== Proteins of formalin-fixed paraffin-embedded colon from FVB mice with and without Citrobacter rodentium infection and IL-22.Fc treatment [1-262 of 4727] ==

Colon tissue from FVB mice was preserved as formalin-fixed, paraffin-embedded sections, then deparaffinized and extracted for proteomics. The material pools uninfected mice and mice infected with Citrobacter rodentium, a mouse pathogen that attaches to the colonic epithelium and causes colitis used to model inflammatory bowel disease. Some mice received IL-22.Fc, a long-lived form of the cytokine IL-22, which promotes epithelial repair and barrier function.

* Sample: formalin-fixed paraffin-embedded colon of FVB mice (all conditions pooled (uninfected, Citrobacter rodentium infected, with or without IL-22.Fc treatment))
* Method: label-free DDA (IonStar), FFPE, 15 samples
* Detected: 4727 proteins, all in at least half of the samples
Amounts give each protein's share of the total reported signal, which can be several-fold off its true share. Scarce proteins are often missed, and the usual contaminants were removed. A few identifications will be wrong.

rank	gene_name	accession	protein_name	share (%)
1	Actb	P60710	Actin, cytoplasmic 1	5.4
2	Acta2	P62737	Actin, aortic smooth muscle	5.3
3	Actg2	P63268	Actin, gamma-enteric smooth muscle	5.3
4	Actg1	P63260	Actin, cytoplasmic 2	4.5
5	H4c1	P62806	Histone H4	3.3
6	Myh11	O08638	Myosin-11	1.4
7	Krt19	P19001	Keratin, type I cytoskeletal 19	1.3
8	Tagln	P37804	Transgelin	1.2
9	H2aj	Q8R1M2	Histone H2A.J	1.1
10	Hist2h2aa1	Q6GSS7	Histone H2A type 2-A	1.1
11	H2ac20	Q64523	Histone H2A type 2-C	1.1
12	Des	P31001	Desmin	0.98
13	H2az1	P0C0S6	Histone H2A.Z	0.94
14	Krt8	P11679	Keratin, type II cytoskeletal 8	0.87
15	Flna	Q8BTM8	Filamin-A	0.76
16	Lgals4	Q8K419	Galectin-4	0.61
17	Eef2	P58252	Elongation factor 2	0.56
18	Tubb4b	P68372	Tubulin beta-4B chain	0.55
19	Tubb5	P99024	Tubulin beta-5 chain	0.54
20	Tubb4a	Q9D6F9	Tubulin beta-4A chain	0.49
21	Hspa8	P63017	Heat shock cognate 71 kDa protein	0.43
22	Tuba1b	P05213	Tubulin alpha-1B chain	0.42
23	Tubb2a	Q7TMM9	Tubulin beta-2A chain	0.4
24	Alb	P07724	Albumin	0.37
25	Pkm	P52480	Pyruvate kinase PKM	0.37
26	Hsp90ab1	P11499	Heat shock protein HSP 90-beta	0.36
27	Atp5f1b	P56480	ATP synthase F(1) complex catalytic subunit beta, mitochondrial	0.36
28	Myh9	Q8VDD5	Myosin-9	0.35
29	Hbb-b1	P02088	Hemoglobin subunit beta-1	0.34
30	Tuba1a	P68369	Tubulin alpha-1A chain	0.33
31	Hbb-b2	P02089	Hemoglobin subunit beta-2	0.32
32	Lmna	P48678	Prelamin-A/C	0.31
33	Atp5f1a	Q03265	ATP synthase F(1) complex subunit alpha, mitochondrial	0.3
34	Actn4	P57780	Alpha-actinin-4	0.29
35	Tubb3	Q9ERD7	Tubulin beta-3 chain	0.29
36	Tuba4a	P68368	Tubulin alpha-4A chain	0.28
37	Actn1	Q7TPR4	Alpha-actinin-1	0.27
38	Hba	P01942	Hemoglobin subunit alpha	0.27
39	Ppia	P17742	Peptidyl-prolyl cis-trans isomerase A	0.27
40	Vim	P20152	Vimentin	0.27
41	Myl9	Q9CQ19	Myosin regulatory light polypeptide 9	0.26
42	Rps27a	P62983	Ubiquitin-ribosomal protein eS31 fusion protein	0.26
43	Uba52	P62984	Ubiquitin-ribosomal protein eL40 fusion protein	0.26
44	Ubc	P0CG50	Polyubiquitin-C	0.26
45	Hist1h2af	Q8CGP5	Histone H2A type 1-F	0.25
46	H2ac15	Q8CGP7	Histone H2A type 1-K	0.24
47	Adh1	P00329	Alcohol dehydrogenase 1	0.23
48	Eno1	P17182	Alpha-enolase	0.23
49	Cltc	Q68FD5	Clathrin heavy chain 1	0.23
50	Tpm2	P58774	Tropomyosin beta chain	0.23
51	Prdx1	P35700	Peroxiredoxin-1	0.22
52	Pdia3	P27773	Protein disulfide-isomerase A3	0.22
53	Myh10	Q61879	Myosin-10	0.21
54	Myl12b	Q3THE2	Myosin regulatory light chain 12B	0.21
55	Tuba1c	P68373	Tubulin alpha-1C chain	0.21
56	Anxa2	P07356	Annexin A2	0.21
57	Mdh2	P08249	Malate dehydrogenase, mitochondrial	0.2
58	Hsp90b1	P08113	Endoplasmin	0.2
59	Hnrnpa2b1	O88569	Heterogeneous nuclear ribonucleoproteins A2/B1	0.2
60	Plec	Q9QXS1	Plectin	0.19
61	Rps3a	P97351	Small ribosomal subunit protein eS1	0.19
62	Agr2	O88312	Anterior gradient protein 2 homolog	0.19
63	H2bc1	P70696	Histone H2B type 1-A	0.18
64	Gapdh	P16858	Glyceraldehyde-3-phosphate dehydrogenase	0.18
65	Dstn	Q9R0P5	Destrin	0.18
66	Hnrnpk	P61979	Heterogeneous nuclear ribonucleoprotein K	0.17
67	Atp1a1	Q8VDN2	Sodium/potassium-transporting ATPase subunit alpha-1	0.17
68	Tgm2	P21981	Protein-glutamine gamma-glutamyltransferase 2	0.17
69	Vcl	Q64727	Vinculin	0.16
70	Tubb1	A2AQ07	Tubulin beta-1 chain	0.16
71	Aldh1b1	Q9CZS1	Aldehyde dehydrogenase X, mitochondrial	0.16
72	Slc25a5	P51881	ADP/ATP translocase 2	0.16
73	Tpi1	P17751	Triosephosphate isomerase	0.16
74	Krt18	P05784	Keratin, type I cytoskeletal 18	0.16
75	Rpl6	P47911	Large ribosomal subunit protein eL6	0.16
76	Hsp90aa1	P07901	Heat shock protein HSP 90-alpha	0.16
77	Hnrnpa3	Q8BG05	Heterogeneous nuclear ribonucleoprotein A3	0.15
78	Nme2	Q01768	Nucleoside diphosphate kinase B	0.15
79	Hspa5	P20029	Endoplasmic reticulum chaperone BiP	0.15
80	Pfn1	P62962	Profilin-1	0.15
81	Ldha	P06151	L-lactate dehydrogenase A chain	0.15
82	Hspg2	Q05793	Basement membrane-specific heparan sulfate proteoglycan core protein	0.14
83	Flnb	Q80X90	Filamin-B	0.14
84	Rpl3	P27659	Large ribosomal subunit protein uL3	0.14
85	Rps3	P62908	Small ribosomal subunit protein uS3	0.14
86	Eef1a1	P10126	Elongation factor 1-alpha 1	0.14
87	Rack1	P68040	Small ribosomal subunit protein RACK1	0.14
88	Flnc	Q8VHX6	Filamin-C	0.14
89	Tpm1	P58771	Tropomyosin alpha-1 chain	0.14
90	Fn1	P11276	Fibronectin	0.14
91	Rps4x	P62702	Small ribosomal subunit protein eS4	0.14
92	Calr	P14211	Calreticulin	0.13
93	H2bc4	Q6ZWY9	Histone H2B type 1-C/E/G	0.13
94	H2bc3	Q64475	Histone H2B type 1-B	0.13
95	Rpl18	P35980	Large ribosomal subunit protein eL18	0.13
96	Cnn1	Q08091	Calponin-1	0.13
97	Txn	P10639	Thioredoxin	0.13
98	Rps16	P14131	Small ribosomal subunit protein uS9	0.13
99	Rps2	P25444	Small ribosomal subunit protein uS5	0.13
100	Eif4a1	P60843	Eukaryotic initiation factor 4A-I	0.13
101	Rpl4	Q9D8E6	Large ribosomal subunit protein uL4	0.12
102	Pgk1	P09411	Phosphoglycerate kinase 1	0.12
103	Hspd1	P63038	60 kDa heat shock protein, mitochondrial	0.12
104	Fasn	P19096	Fatty acid synthase	0.12
105	Ckmt1	P30275	Creatine kinase U-type, mitochondrial	0.12
106	Tf	Q921I1	Serotransferrin	0.12
107	Ywhaz	P63101	14-3-3 protein zeta/delta	0.12
108	Tln1	P26039	Talin-1	0.12
109	Col6a2	Q02788	Collagen alpha-2(VI) chain	0.12
110	Rps18	P62270	Small ribosomal subunit protein uS13	0.12
111	Cs	Q9CZU6	Citrate synthase, mitochondrial	0.12
112	Nme1	P15532	Nucleoside diphosphate kinase A	0.12
113	Ywhae	P62259	14-3-3 protein epsilon	0.12
114	Sptan1	P16546	Spectrin alpha chain, non-erythrocytic 1	0.12
115	Ckb	Q04447	Creatine kinase B-type	0.12
116	Dync1h1	Q9JHU4	Cytoplasmic dynein 1 heavy chain 1	0.11
117	Actbl2	Q8BFZ3	Beta-actin-like protein 2	0.11
118	Aco2	Q99KI0	Aconitate hydratase, mitochondrial	0.11
119	Rps8	P62242	Small ribosomal subunit protein eS8	0.11
120	Hnrnpf	Q9Z2X1	Heterogeneous nuclear ribonucleoprotein F	0.11
121	H1-4	P43274	Histone H1.4	0.11
122	Tuba3a	P05214	Tubulin alpha-3 chain	0.11
123	Ncl	P09405	Nucleolin	0.11
124	Fhl1	P97447	Four and a half LIM domains protein 1	0.11
125	H3c2	P84228	Histone H3.2	0.1
126	P4hb	P09103	Protein disulfide-isomerase	0.1
127	Msn	P26041	Moesin	0.1
128	Rpl7	P14148	Large ribosomal subunit protein uL30	0.099
129	Rpl27	P61358	Large ribosomal subunit protein eL27	0.099
130	Rpl10a	P53026	Large ribosomal subunit protein uL1	0.099
131	Rpl8	P62918	Large ribosomal subunit protein uL2	0.098
132	Rpl14	Q9CR57	Large ribosomal subunit protein eL14	0.096
133	Rpl7a	P12970	Large ribosomal subunit protein eL8	0.095
134	Slc25a31	Q3V132	ADP/ATP translocase 4	0.094
135	Phb2	O35129	Prohibitin-2	0.092
136	Eef1g	Q9D8N0	Elongation factor 1-gamma	0.092
137	Vcp	Q01853	Transitional endoplasmic reticulum ATPase	0.091
138	H3c1	P68433	Histone H3.1	0.091
139	Ddx5	Q61656	Probable ATP-dependent RNA helicase DDX5	0.089
140	Fbn1	Q61554	Fibrillin-1	0.088
141	Sptbn1	Q62261	Spectrin beta chain, non-erythrocytic 1	0.088
142	Retnlb	Q99P86	Resistin-like beta	0.088
143	Rps20	P60867	Small ribosomal subunit protein uS10	0.088
144	Rpl13	P47963	Large ribosomal subunit protein eL13	0.087
145	Anxa6	P14824	Annexin A6	0.087
146	Pabpc1	P29341	Polyadenylate-binding protein 1	0.086
147	Col6a1	Q04857	Collagen alpha-1(VI) chain	0.086
148	H3-5	P02301	Histone H3.3C	0.085
149	Actn3	O88990	Alpha-actinin-3	0.085
150	Prdx6	O08709	Peroxiredoxin-6	0.085
151	Gdi2	Q61598	Rab GDP dissociation inhibitor beta	0.084
152	Rps11	P62281	Small ribosomal subunit protein uS17	0.083
153	Ldhc	P00342	L-lactate dehydrogenase C chain	0.083
154	Vil1	Q62468	Villin-1	0.082
155	Rpl15	Q9CZM2	Large ribosomal subunit protein eL15	0.081
156	Ywhab	Q9CQV8	14-3-3 protein beta/alpha	0.081
157	Anxa4	P97429	Annexin A4	0.08
158	Rpl17	Q9CPR4	Large ribosomal subunit protein uL22	0.079
159	Rps15a	P62245	Small ribosomal subunit protein uS8	0.079
160	Rps19	Q9CZX8	Small ribosomal subunit protein eS19	0.078
161	H2ax	P27661	Histone H2AX	0.077
162	Aldoa	P05064	Fructose-bisphosphate aldolase A	0.076
163	Rpl35	Q6ZWV7	Large ribosomal subunit protein uL29	0.076
164	Eno3	P21550	Beta-enolase	0.076
165	Ezr	P26040	Ezrin	0.076
166	Fgg	Q8VCM7	Fibrinogen gamma chain	0.075
167	Anxa1	P10107	Annexin A1	0.075
168	Ywhah	P68510	14-3-3 protein eta	0.075
169	Acly	Q91V92	ATP-citrate synthase	0.074
170	Hnrnpu	Q8VEK3	Heterogeneous nuclear ribonucleoprotein U	0.073
171	Aldh2	P47738	Aldehyde dehydrogenase, mitochondrial	0.073
172	Rdx	P26043	Radixin	0.073
173	Sfpq	Q8VIJ6	Splicing factor, proline- and glutamine-rich	0.073
174	Hspa9	P38647	Stress-70 protein, mitochondrial	0.072
175	Myh8	P13542	Myosin-8	0.071
176	Pygb	Q8CI94	Glycogen phosphorylase, brain form	0.07
177	Ca2	P00920	Carbonic anhydrase 2	0.07
178	Taldo1	Q93092	Transaldolase	0.07
179	Gstm2	P15626	Glutathione S-transferase Mu 2	0.068
180	Ywhaq	P68254	14-3-3 protein theta	0.068
181	Ywhag	P61982	14-3-3 protein gamma	0.067
182	Rps13	P62301	Small ribosomal subunit protein uS15	0.067
183	Sdha	Q8K2B3	Succinate dehydrogenase [ubiquinone] flavoprotein subunit, mitochondrial	0.067
184	Hnrnpa1	P49312	Heterogeneous nuclear ribonucleoprotein A1	0.066
185	Ahcy	P50247	Adenosylhomocysteinase	0.066
186	Idh1	O88844	Isocitrate dehydrogenase [NADP] cytoplasmic	0.066
187	Tagln2	Q9WVA4	Transgelin-2	0.065
188	Tkt	P40142	Transketolase	0.064
189	H1-3	P43277	Histone H1.3	0.064
190	Cycs	P62897	Cytochrome c, somatic	0.064
191	Psma1	Q9R1P4	Proteasome subunit alpha type-1	0.063
192	Gpi	P06745	Glucose-6-phosphate isomerase	0.062
193	Rpl31	P62900	Large ribosomal subunit protein eL31	0.062
194	Idh2	P54071	Isocitrate dehydrogenase [NADP], mitochondrial	0.062
195	Lgals1	P16045	Galectin-1	0.061
196	Rps9	Q6ZWN5	Small ribosomal subunit protein uS4	0.06
197	Uqcrc2	Q9DB77	Cytochrome b-c1 complex subunit 2, mitochondrial	0.06
198	Rpl26	P61255	Large ribosomal subunit protein uL24	0.06
199	Pgm5	Q8BZF8	Phosphoglucomutase-like protein 5	0.06
200	Myh1	Q5SX40	Myosin-1	0.059
201	Ogdh	Q60597	2-oxoglutarate dehydrogenase complex component E1	0.059
202	Rac1	P63001	Ras-related C3 botulinum toxin substrate 1	0.059
203	Iqgap1	Q9JKF1	Ras GTPase-activating-like protein IQGAP1	0.059
204	Gne	Q91WG8	Bifunctional UDP-N-acetylglucosamine 2-epimerase/N-acetylmannosamine kinase	0.058
205	Tufm	Q8BFR5	Elongation factor Tu, mitochondrial	0.058
206	Eif4a2	P10630	Eukaryotic initiation factor 4A-II	0.058
207	Mvp	Q9EQK5	Major vault protein	0.058
208	H1-2	P15864	Histone H1.2	0.058
209	Atic	Q9CWJ9	Bifunctional purine biosynthesis protein ATIC	0.058
210	Snd1	Q78PY7	Staphylococcal nuclease domain-containing protein 1	0.057
211	Ppp2r1a	Q76MZ3	Serine/threonine-protein phosphatase 2A 65 kDa regulatory subunit A alpha isoform	0.057
212	Selenbp1	P17563	Methanethiol oxidase	0.056
213	Myh14	Q6URW6	Myosin-14	0.056
214	Uba1	Q02053	Ubiquitin-like modifier-activating enzyme 1	0.056
215	D1Pas1	P16381	Putative ATP-dependent RNA helicase Pl10	0.056
216	Ddx17	Q501J6	Probable ATP-dependent RNA helicase DDX17	0.056
217	Ddx39b	Q9Z1N5	Spliceosome RNA helicase Ddx39b	0.055
218	Hadha	Q8BMS1	Trifunctional enzyme subunit alpha, mitochondrial	0.055
219	Krt7	Q9DCV7	Keratin, type II cytoskeletal 7	0.055
220	Ddx3x	Q62167	ATP-dependent RNA helicase DDX3X	0.055
221	Mylk	Q6PDN3	Myosin light chain kinase, smooth muscle	0.055
222	Slc25a4	P48962	ADP/ATP translocase 1	0.054
223	Rpl21	O09167	Large ribosomal subunit protein eL21	0.054
224	Hspb1	P14602	Heat shock protein beta-1	0.054
225	Synm	Q70IV5	Synemin	0.054
226	Cct8	P42932	T-complex protein 1 subunit theta	0.053
227	H1-1	P43275	Histone H1.1	0.053
228	Gstm1	P10649	Glutathione S-transferase Mu 1	0.053
229	Hnrnpm	Q9D0E1	Heterogeneous nuclear ribonucleoprotein M	0.052
230	H1-5	P43276	Histone H1.5	0.052
231	Ppib	P24369	Peptidyl-prolyl cis-trans isomerase B	0.052
232	Got2	P05202	Aspartate aminotransferase, mitochondrial	0.052
233	Pgam1	Q9DBJ1	Phosphoglycerate mutase 1	0.052
234	Fkbp4	P30416	Peptidyl-prolyl cis-trans isomerase FKBP4	0.052
235	Tubb6	Q922F4	Tubulin beta-6 chain	0.052
236	Mdh1	P14152	Malate dehydrogenase, cytoplasmic	0.051
237	Lgals6	O54891	Galectin-6	0.051
238	Rac3	P60764	Ras-related C3 botulinum toxin substrate 3	0.051
239	Cct2	P80314	T-complex protein 1 subunit beta	0.051
240	Glud1	P26443	Glutamate dehydrogenase 1, mitochondrial	0.051
241	Myh4	Q5SX39	Myosin-4	0.051
242	Rab11b	P46638	Ras-related protein Rab-11B	0.051
243	Rpl5	P47962	Large ribosomal subunit protein uL18	0.05
244	Cdc42	P60766	Cell division control protein 42 homolog	0.05
245	Rhoa	Q9QUI0	Transforming protein RhoA	0.05
246	Tuba8	Q9JJZ2	Tubulin alpha-8 chain	0.05
247	Rbm3	O89086	RNA-binding protein 3	0.05
248	Cox6b1	P56391	Cytochrome c oxidase subunit 6B1	0.05
249	Syncrip	Q7TMK9	Heterogeneous nuclear ribonucleoprotein Q	0.049
250	Selenbp2	Q63836	Selenium-binding protein 2	0.049
251	H2bu2	Q9D2U9	H2B.U histone 2	0.048
252	Gsn	P13020	Gelsolin	0.048
253	Eif4a3	Q91VC3	Eukaryotic initiation factor 4A-III	0.048
254	H2bc21	Q64524	Histone H2B type 2-E	0.048
255	Copa	Q8CIE6	Coatomer subunit alpha	0.048
256	Dsp	E9Q557	Desmoplakin	0.048
257	Ddx39a	Q8VDW0	ATP-dependent RNA helicase DDX39A	0.048
258	Ctnnd1	P30999	Catenin delta-1	0.048
259	Muc2	Q80Z19	Mucin-2	0.047
260	Acadl	P51174	Long-chain specific acyl-CoA dehydrogenase, mitochondrial	0.047
261	Atp2a2	O55143	Sarcoplasmic/endoplasmic reticulum calcium ATPase 2	0.047
262	Gstm7	Q80W21	Glutathione S-transferase Mu 7	0.047

Smooth muscle proteins of the colonic wall (Myh11, transgelin, desmin, Acta2, Actg2) rank near the top alongside the epithelial keratins Krt19 and Krt8 and the gut epithelial lectin galectin-4, so both the muscle layers and the mucosa are represented. The actin isoforms share most of their peptides, so their separate values should not be read as distinct amounts. Hemoglobin and albumin reflect blood retained in the tissue, and the pool mixes healthy and inflamed colon.